Compounds identified by spectral matching in feces of people with rheumatoid arthritis around the start of a diet

Stool was collected from people with rheumatoid arthritis, an autoimmune inflammatory joint disease, from two weeks before to two weeks after they began a dietary intervention the study calls the Rox diet, and all time points are pooled here. Small molecules were profiled by liquid chromatography with tandem mass spectrometry in both ion modes and named by matching fragment spectra to reference libraries. Feces hold metabolites from food, gut bacteria and the host, as well as unabsorbed or excreted drugs.

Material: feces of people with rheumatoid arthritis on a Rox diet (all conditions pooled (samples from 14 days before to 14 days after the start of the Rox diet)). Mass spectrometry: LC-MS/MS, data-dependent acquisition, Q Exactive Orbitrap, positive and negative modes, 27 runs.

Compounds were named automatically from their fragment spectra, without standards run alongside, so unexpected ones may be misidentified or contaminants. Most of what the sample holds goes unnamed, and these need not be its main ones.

{"name": "Lithocholic acid", "runs_found_in": "24/27"}
{"name": "Enterolactone", "runs_found_in": "19/27"}
{"name": "Pantothenic acid", "runs_found_in": "18/27"}
{"name": "Riboflavin", "runs_found_in": "17/27"}
{"name": "Tetrahydroharman-3-carboxylic acid", "runs_found_in": "14/27"}
{"name": "Tyrosyl-proline", "runs_found_in": "14/27"}
{"name": "N1-Acetylspermidine", "runs_found_in": "13/27"}
{"name": "12-Ketolithocholic acid", "runs_found_in": "12/27"}
{"name": "Trihydroxycholestanoic acid", "runs_found_in": "11/27"}
{"name": "Glycocholic acid", "runs_found_in": "9/27"}
{"name": "Gabapentin", "runs_found_in": "8/27"}
{"name": "Glycoursodeoxycholic acid", "runs_found_in": "7/27"}
{"name": "Hydroxychloroquine", "runs_found_in": "7/27"}
{"name": "Cletoquine", "runs_found_in": "6/27"}
{"name": "N,N'-Diacetylcadaverine", "runs_found_in": "6/27"}
{"name": "pyroGlu-Pro", "runs_found_in": "5/27"}
{"name": "Thr-Phe", "runs_found_in": "5/27"}
{"name": "Citalopram", "runs_found_in": "3/27"}
{"name": "Famotidine", "runs_found_in": "3/27"}
{"name": "Sulfapyridine", "runs_found_in": "3/27"}
{"name": "Valylproline", "runs_found_in": "3/27"}
{"name": "Glycerophosphocholine", "runs_found_in": "2/27"}
{"name": "Glycyl-phenylalanine", "runs_found_in": "2/27"}
{"name": "Histidine", "runs_found_in": "2/27"}
{"name": "Lumichrome", "runs_found_in": "2/27"}
{"name": "Met-Val", "runs_found_in": "2/27"}
{"name": "Methionine", "runs_found_in": "2/27"}
{"name": "Sesamin", "runs_found_in": "2/27"}
{"name": "Valylphenylalanine", "runs_found_in": "2/27"}

Lithocholic acid and 12-ketolithocholic acid are secondary bile acids made by gut bacteria, and enterolactone is a microbial product of dietary lignans. Sesamin, from sesame, points to food. Sulfapyridine, a breakdown product of the antirheumatic drug sulfasalazine, appears alongside hydroxychloroquine and its metabolite cletoquine, so part of the list reflects the participants' medication.